# LOC100739080 (Peptidase S1 domain-containing protein), Sus scrofa

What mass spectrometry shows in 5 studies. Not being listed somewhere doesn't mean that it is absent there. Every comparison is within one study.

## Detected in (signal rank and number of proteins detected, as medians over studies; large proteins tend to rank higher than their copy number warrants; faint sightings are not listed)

- lung  #460 of 2800 (2 studies, 310 to 620)
- lung  #860 of 6100 (1 study)
- liver  #1800 of 5600 (1 study)
- lung upper lobe  #1300 of 2900 (1 study)
- lung lower lobe  #1400 of 3200 (1 study)